Proteome of surgically resected human pancreatic ductal adenocarcinoma tissue (1 to 212 of 2552)

Fresh-frozen tumour tissue was taken from patients who had surgery for pancreatic ductal adenocarcinoma, the most common and among the deadliest pancreatic cancers. Proteins were separated on a gel, cut into fractions, digested and measured by label-free mass spectrometry. Pancreatic cancers are typically surrounded by a dense fibrous stroma, and the samples needed to contain only a modest share of tumour cells, so these profiles describe the whole tumour mass rather than cancer cells alone.

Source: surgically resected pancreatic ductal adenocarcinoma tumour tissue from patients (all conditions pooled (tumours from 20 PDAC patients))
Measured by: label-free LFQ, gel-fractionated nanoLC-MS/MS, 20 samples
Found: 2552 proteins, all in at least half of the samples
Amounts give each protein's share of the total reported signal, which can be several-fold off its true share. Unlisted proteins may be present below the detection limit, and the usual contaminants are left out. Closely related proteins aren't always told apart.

| Rank | Gene | Description | Share (%) | Found in |
| --- | --- | --- | --- | --- |
| 1 | ALB | Albumin | 15 | 20/20 |
| 2 | ACTB | Actin, cytoplasmic 1 | 7 | 20/20 |
| 3 | HBB | Hemoglobin subunit beta | 2.7 | 20/20 |
| 4 | VIM | Vimentin | 2.5 | 20/20 |
| 5 | HBA1 | Hemoglobin subunit alpha | 2.1 | 20/20 |
| 6 | MYH9/ACIN1 | Myosin-9 | 1.5 | 20/20 |
| 7 | FLNA | Filamin-A | 1.4 | 20/20 |
| 8 | FN1 | Fibronectin | 1.4 | 20/20 |
| 9 | IGHG1 | Immunoglobulin gamma-1 heavy chain | 1.4 | 20/20 |
| 10 | COL6A3 | Collagen alpha-3(VI) chain | 1.2 | 20/20 |
| 11 | KRT19 | Keratin, type I cytoskeletal 19 | 1.2 | 20/20 |
| 12 | TF | Serotransferrin | 1 | 20/20 |
| 13 | SERPINA1 | Alpha-1-antitrypsin | 0.99 | 20/20 |
| 14 | ANXA2/ANXA2P2 | Annexin A2 | 0.97 | 20/20 |
| 15 | KRT8 | Keratin, type II cytoskeletal 8 | 0.96 | 20/20 |
| 16 | PLEC | Plectin | 0.83 | 20/20 |
| 17 | GAPDH/GAPDHS | Glyceraldehyde-3-phosphate dehydrogenase | 0.82 | 20/20 |
| 18 | COL1A2 | Collagen alpha-2(I) chain | 0.8 | 20/20 |
| 19 | LMNA | Prelamin-A/C | 0.76 | 20/20 |
| 20 | LUM | Lumican | 0.72 | 20/20 |
| 21 | ACTN1 | Alpha-actinin-1 | 0.71 | 20/20 |
| 22 | PKM | Pyruvate kinase PKM | 0.7 | 20/20 |
| 23 | TAGLN | Transgelin | 0.69 | 20/20 |
| 24 | FBN1 | Fibrillin-1 | 0.64 | 20/20 |
| 25 | ENO1 | Alpha-enolase | 0.63 | 20/20 |
| 26 | TPI1 | Triosephosphate isomerase | 0.63 | 20/20 |
| 27 | POSTN | Periostin | 0.57 | 20/20 |
| 28 | P0DOX7 | Immunoglobulin kappa light chain | 0.55 | 20/20 |
| 29 | C3/METTL18 | Complement C3 | 0.54 | 20/20 |
| 30 | IGHA1 | Immunoglobulin heavy constant alpha 1 | 0.54 | 20/20 |
| 31 | TUBA1B/TUBA4B | Tubulin alpha-1B chain | 0.52 | 20/20 |
| 32 | APOA1 | Apolipoprotein A-I | 0.51 | 20/20 |
| 33 | TPM1 | Tropomyosin alpha-1 chain | 0.46 | 20/20 |
| 34 | COL1A1 | Collagen alpha-1(I) chain | 0.46 | 20/20 |
| 35 | AHNAK/NRIP1 | Neuroblast differentiation-associated protein AHNAK | 0.45 | 20/20 |
| 36 | ALDOA | Fructose-bisphosphate aldolase A | 0.44 | 20/20 |
| 37 | IGLC2/IGLC6/IGLC7 | Immunoglobulin lambda constant 2 | 0.44 | 20/20 |
| 38 | PGK1 | Phosphoglycerate kinase 1 | 0.42 | 20/20 |
| 39 | TUBB4B | Tubulin beta-4B chain | 0.41 | 20/20 |
| 40 | HSP90AA1/HSP90AA2P/HSP90AA4P | Heat shock protein HSP 90-alpha | 0.4 | 20/20 |
| 41 | PPIA | Peptidyl-prolyl cis-trans isomerase A | 0.4 | 20/20 |
| 42 | EEF1A1/EEF1A1P5 | Elongation factor 1-alpha 1 | 0.39 | 20/20 |
| 43 | FGB | Fibrinogen beta chain | 0.38 | 20/20 |
| 44 | COL12A1 | Collagen alpha-1(XII) chain | 0.37 | 20/20 |
| 45 | HSPB1 | Heat shock protein beta-1 | 0.35 | 20/20 |
| 46 | HP | Haptoglobin | 0.34 | 20/20 |
| 47 | YWHAZ | 14-3-3 protein zeta/delta | 0.34 | 20/20 |
| 48 | HSP90B1 | Endoplasmin | 0.33 | 20/20 |
| 49 | S100A8 | Protein S100-A8 | 0.33 | 20/20 |
| 50 | HSPA8 | Heat shock cognate 71 kDa protein | 0.33 | 20/20 |
| 51 | ACTN4 | Alpha-actinin-4 | 0.33 | 20/20 |
| 52 | FGG | Fibrinogen gamma chain | 0.32 | 20/20 |
| 53 | CALD1/PPFIA2 | Caldesmon | 0.32 | 20/20 |
| 54 | KRT18 | Keratin, type I cytoskeletal 18 | 0.31 | 20/20 |
| 55 | HSPG2 | Basement membrane-specific heparan sulfate proteoglycan core protein | 0.31 | 20/20 |
| 56 | PRDX1 | Peroxiredoxin-1 | 0.31 | 20/20 |
| 57 | FGA | Fibrinogen alpha chain | 0.3 | 20/20 |
| 58 | TGM2/TGM4 | Protein-glutamine gamma-glutamyltransferase 2 | 0.3 | 20/20 |
| 59 | PDIA3 | Protein disulfide-isomerase A3 | 0.3 | 20/20 |
| 60 | GSN | Gelsolin | 0.29 | 20/20 |
| 61 | LDHA/LDHAL6A/LDHC | L-lactate dehydrogenase A chain | 0.29 | 20/20 |
| 62 | COL6A1 | Collagen alpha-1(VI) chain | 0.29 | 20/20 |
| 63 | ANXA5 | Annexin A5 | 0.28 | 20/20 |
| 64 | GSTP1 | Glutathione S-transferase P | 0.28 | 20/20 |
| 65 | HSPA5 | Endoplasmic reticulum chaperone BiP | 0.28 | 20/20 |
| 66 | COL14A1/MGA | Collagen alpha-1(XIV) chain | 0.28 | 20/20 |
| 67 | P4HB | Protein disulfide-isomerase | 0.27 | 20/20 |
| 68 | LGALS1 | Galectin-1 | 0.27 | 20/20 |
| 69 | FLNB | Filamin-B | 0.26 | 20/20 |
| 70 | MYL6 | Myosin light polypeptide 6 | 0.25 | 20/20 |
| 71 | S100A9 | Protein S100-A9 | 0.25 | 20/20 |
| 72 | ANXA1 | Annexin A1 | 0.23 | 20/20 |
| 73 | TAGLN2 | Transgelin-2 | 0.23 | 20/20 |
| 74 | PRELP | Prolargin | 0.23 | 20/20 |
| 75 | ANXA4 | Annexin A4 | 0.22 | 20/20 |
| 76 | EMILIN1 | EMILIN-1 | 0.22 | 20/20 |
| 77 | CLTC/CLTCL1 | Clathrin heavy chain 1 | 0.22 | 20/20 |
| 78 | DCN | Decorin | 0.22 | 20/20 |
| 79 | KRT7 | Keratin, type II cytoskeletal 7 | 0.21 | 20/20 |
| 80 | THBS1 | Thrombospondin-1 | 0.21 | 20/20 |
| 81 | COL6A2 | Collagen alpha-2(VI) chain | 0.21 | 20/20 |
| 82 | CALR | Calreticulin | 0.2 | 20/20 |
| 83 | TPM4/CCDC57 | Tropomyosin alpha-4 chain | 0.2 | 20/20 |
| 84 | MSN | Moesin | 0.2 | 20/20 |
| 85 | TLN1 | Talin-1 | 0.19 | 20/20 |
| 86 | HNRNPA2B1 | Heterogeneous nuclear ribonucleoproteins A2/B1 | 0.19 | 20/20 |
| 87 | VCL | Vinculin | 0.19 | 20/20 |
| 88 | ANXA6 | Annexin A6 | 0.19 | 20/20 |
| 89 | CFL1 | Cofilin-1 | 0.19 | 20/20 |
| 90 | PFN1 | Profilin-1 | 0.18 | 20/20 |
| 91 | EEF2 | Elongation factor 2 | 0.17 | 20/20 |
| 92 | PPIB | Peptidyl-prolyl cis-trans isomerase B | 0.17 | 20/20 |
| 93 | HSP90AB1/HSP90AB3P | Heat shock protein HSP 90-beta | 0.17 | 20/20 |
| 94 | HPX | Hemopexin | 0.17 | 20/20 |
| 95 | H3C15/H3-3A/H3C1/… | Histone H3.2 | 0.17 | 20/20 |
| 96 | SERPINA3 | Alpha-1-antichymotrypsin | 0.17 | 20/20 |
| 97 | VCAN | Versican core protein | 0.17 | 20/20 |
| 98 | FBLN1 | Fibulin-1 | 0.16 | 20/20 |
| 99 | PGAM1/PGAM4/PGAM2 | Phosphoglycerate mutase 1 | 0.16 | 20/20 |
| 100 | CTSD | Cathepsin D | 0.16 | 20/20 |
| 101 | H4C1 | Histone H4 | 0.16 | 20/20 |
| 102 | FTL | Ferritin light chain | 0.16 | 20/20 |
| 103 | HSPA1B/HSPA1A | Heat shock 70 kDa protein 1B | 0.16 | 20/20 |
| 104 | A2M | Alpha-2-macroglobulin | 0.16 | 20/20 |
| 105 | H2BC21 | Histone H2B type 2-E | 0.15 | 20/20 |
| 106 | ATP5F1B | ATP synthase F(1) complex subunit beta, mitochondrial | 0.15 | 20/20 |
| 107 | IGHG2 | Immunoglobulin heavy constant gamma 2 | 0.14 | 20/20 |
| 108 | BGN | Biglycan | 0.14 | 20/20 |
| 109 | TUBB/TUBB8B | Tubulin beta chain | 0.14 | 20/20 |
| 110 | SERPINH1 | Serpin H1 | 0.14 | 20/20 |
| 111 | LTF | Lactotransferrin | 0.14 | 20/20 |
| 112 | SPTAN1 | Spectrin alpha chain, non-erythrocytic 1 | 0.14 | 20/20 |
| 113 | HSPD1 | 60 kDa heat shock protein, mitochondrial | 0.13 | 20/20 |
| 114 | CSRP1 | Cysteine and glycine-rich protein 1 | 0.13 | 20/20 |
| 115 | SPTBN1 | Spectrin beta chain, non-erythrocytic 1 | 0.13 | 20/20 |
| 116 | IGHM | Immunoglobulin heavy constant mu | 0.13 | 20/20 |
| 117 | WDR1 | WD repeat-containing protein 1 | 0.13 | 20/20 |
| 118 | GPI/SIX5 | Glucose-6-phosphate isomerase | 0.12 | 20/20 |
| 119 | TKT | Transketolase | 0.12 | 20/20 |
| 120 | LCP1 | Plastin-2 | 0.12 | 20/20 |
| 121 | ACTA2 | Actin, aortic smooth muscle | 0.12 | 20/20 |
| 122 | TPM2 | Tropomyosin beta chain | 0.12 | 20/20 |
| 123 | CLIC1 | Chloride intracellular channel protein 1 | 0.12 | 20/20 |
| 124 | CALM3/CALM2/CALM1/… | Calmodulin-3 | 0.12 | 20/20 |
| 125 | ORM1 | Alpha-1-acid glycoprotein 1 | 0.11 | 20/20 |
| 126 | IGHG3 | Immunoglobulin heavy constant gamma 3 | 0.11 | 20/20 |
| 127 | ALDH1A1 | Aldehyde dehydrogenase 1A1 | 0.11 | 20/20 |
| 128 | TPM3 | Tropomyosin alpha-3 chain | 0.11 | 20/20 |
| 129 | H2AC14/H2AC12/H2AJ/… | Histone H2A type 1-J | 0.11 | 20/20 |
| 130 | GANAB | Neutral alpha-glucosidase AB | 0.11 | 20/20 |
| 131 | RRBP1/NIN | Ribosome-binding protein 1 | 0.11 | 20/20 |
| 132 | DPYSL3 | Dihydropyrimidinase-related protein 3 | 0.11 | 20/20 |
| 133 | MYH11 | Myosin-11 | 0.11 | 20/20 |
| 134 | TGFBI | Transforming growth factor-beta-induced protein ig-h3 | 0.11 | 20/20 |
| 135 | PEBP1 | Phosphatidylethanolamine-binding protein 1 | 0.11 | 20/20 |
| 136 | MVP | Major vault protein | 0.11 | 20/20 |
| 137 | OLFM4 | Olfactomedin-4 | 0.11 | 20/20 |
| 138 | IQGAP1/IQGAP3 | Ras GTPase-activating-like protein IQGAP1 | 0.11 | 20/20 |
| 139 | S100A6 | Protein S100-A6 | 0.1 | 18/20 |
| 140 | NME2 | Nucleoside diphosphate kinase B | 0.1 | 20/20 |
| 141 | FTH1 | Ferritin heavy chain | 0.1 | 20/20 |
| 142 | TALDO1 | Transaldolase | 0.1 | 20/20 |
| 143 | S100A11 | Protein S100-A11 | 0.1 | 20/20 |
| 144 | ATP5F1A | ATP synthase F(1) complex subunit alpha, mitochondrial | 0.1 | 20/20 |
| 145 | SOD2 | Superoxide dismutase [Mn], mitochondrial | 0.1 | 20/20 |
| 146 | THBS2 | Thrombospondin-2 | 0.1 | 20/20 |
| 147 | MPO | Myeloperoxidase | 0.099 | 20/20 |
| 148 | CAP1/CAP2 | Adenylyl cyclase-associated protein 1 | 0.097 | 20/20 |
| 149 | CKAP4 | Cytoskeleton-associated protein 4 | 0.096 | 20/20 |
| 150 | CFH/CFHR3 | Complement factor H | 0.095 | 20/20 |
| 151 | PRDX2 | Peroxiredoxin-2 | 0.093 | 20/20 |
| 152 | MDH2 | Malate dehydrogenase, mitochondrial | 0.092 | 20/20 |
| 153 | IGKC | Immunoglobulin kappa constant | 0.092 | 20/20 |
| 154 | PRDX6 | Peroxiredoxin-6 | 0.091 | 20/20 |
| 155 | COL3A1 | Collagen alpha-1(III) chain | 0.09 | 19/20 |
| 156 | C4B | Complement C4-B | 0.09 | 20/20 |
| 157 | ARHGDIA | Rho GDP-dissociation inhibitor 1 | 0.089 | 20/20 |
| 158 | PARK7 | Parkinson disease protein 7 | 0.088 | 20/20 |
| 159 | VCP | Transitional endoplasmic reticulum ATPase | 0.088 | 20/20 |
| 160 | HNRNPA1/HNRNPA1L2 | Heterogeneous nuclear ribonucleoprotein A1 | 0.086 | 20/20 |
| 161 | GC | Vitamin D-binding protein | 0.086 | 20/20 |
| 162 | GDI2 | Rab GDP dissociation inhibitor beta | 0.085 | 20/20 |
| 163 | UBA1 | Ubiquitin-like modifier-activating enzyme 1 | 0.085 | 20/20 |
| 164 | DYNC1H1 | Cytoplasmic dynein 1 heavy chain 1 | 0.085 | 20/20 |
| 165 | CANX/CLGN | Calnexin | 0.081 | 20/20 |
| 166 | LGALS3 | Galectin-3 | 0.079 | 20/20 |
| 167 | SERPINB1 | Leukocyte elastase inhibitor | 0.079 | 20/20 |
| 168 | MYL9 | Myosin regulatory light polypeptide 9 | 0.077 | 20/20 |
| 169 | ASPN | Asporin | 0.076 | 20/20 |
| 170 | RPS27A/UBA52/UBB/… | Ubiquitin-ribosomal protein eS31 fusion protein | 0.076 | 20/20 |
| 171 | HLA-A | HLA class I histocompatibility antigen, A alpha chain | 0.076 | 20/20 |
| 172 | CP | Ceruloplasmin | 0.075 | 20/20 |
| 173 | CFB | Complement factor B | 0.074 | 20/20 |
| 174 | PALLD/MYPN | Palladin | 0.074 | 20/20 |
| 175 | CSTB | Cystatin-B | 0.074 | 20/20 |
| 176 | APCS | Serum amyloid P-component | 0.072 | 20/20 |
| 177 | PDIA6 | Protein disulfide-isomerase A6 | 0.071 | 20/20 |
| 178 | SOD1 | Superoxide dismutase [Cu-Zn] | 0.071 | 20/20 |
| 179 | HBD | Hemoglobin subunit delta | 0.07 | 20/20 |
| 180 | VDAC1 | Non-selective voltage-gated ion channel VDAC1 | 0.07 | 20/20 |
| 181 | PDIA4 | Protein disulfide-isomerase A4 | 0.069 | 20/20 |
| 182 | APOA4 | Apolipoprotein A-IV | 0.068 | 20/20 |
| 183 | EEF1G | Elongation factor 1-gamma | 0.067 | 20/20 |
| 184 | CAPG | Macrophage-capping protein | 0.067 | 20/20 |
| 185 | HNRNPK | Heterogeneous nuclear ribonucleoprotein K | 0.067 | 20/20 |
| 186 | CAPZB | F-actin-capping protein subunit beta | 0.066 | 20/20 |
| 187 | EZR | Ezrin | 0.065 | 20/20 |
| 188 | YWHAB | 14-3-3 protein beta/alpha | 0.065 | 20/20 |
| 189 | PCBP1/PCBP4 | Poly(rC)-binding protein 1 | 0.065 | 20/20 |
| 190 | ANXA3 | Annexin A3 | 0.064 | 20/20 |
| 191 | EIF4A1 | Eukaryotic initiation factor 4A-I | 0.063 | 20/20 |
| 192 | ACTR3/ACTR3B/ACTR3C | Actin-related protein 3 | 0.063 | 20/20 |
| 193 | YWHAE | 14-3-3 protein epsilon | 0.061 | 20/20 |
| 194 | RPN1 | Dolichyl-diphosphooligosaccharide--protein glycosyltransferase subunit 1 | 0.061 | 20/20 |
| 195 | HSPA9 | Stress-70 protein, mitochondrial | 0.061 | 20/20 |
| 196 | AGR2 | Anterior gradient protein 2 homolog | 0.06 | 20/20 |
| 197 | HMGB1 | High mobility group protein B1 | 0.06 | 20/20 |
| 198 | TPSAB1/TPSB2/TPSD1/… | Tryptase alpha/beta-1 | 0.06 | 20/20 |
| 199 | S100A10 | Protein S100-A10 | 0.059 | 20/20 |
| 200 | CLU | Clusterin | 0.059 | 20/20 |
| 201 | MYH10 | Myosin-10 | 0.059 | 20/20 |
| 202 | YWHAG | 14-3-3 protein gamma | 0.058 | 20/20 |
| 203 | TYMP | Thymidine phosphorylase | 0.058 | 20/20 |
| 204 | PSMD11 | 26S proteasome non-ATPase regulatory subunit 11 | 0.057 | 20/20 |
| 205 | SLC25A5 | ADP/ATP translocase 2 | 0.057 | 20/20 |
| 206 | LMNB2 | Lamin-B2 | 0.056 | 20/20 |
| 207 | LASP1 | LIM and SH3 domain protein 1 | 0.056 | 20/20 |
| 208 | IDH2 | Isocitrate dehydrogenase [NADP], mitochondrial | 0.056 | 20/20 |
| 209 | RAB11B | Ras-related protein Rab-11B | 0.056 | 20/20 |
| 210 | RAB1A | Ras-related protein Rab-1A | 0.055 | 20/20 |
| 211 | RPSA | Small ribosomal subunit protein uS2 | 0.055 | 20/20 |
| 212 | MYH14 | Myosin-14 | 0.055 | 20/20 |

Serum and blood proteins such as albumin, haemoglobin, transferrin and immunoglobulins rank very high, reflecting blood held in resected tissue. Extracellular matrix proteins, including collagens I, VI and XII, fibronectin, lumican and periostin, point to the desmoplastic stroma characteristic of this cancer. The ductal epithelial keratins 8 and 19 mark the tumour cells themselves.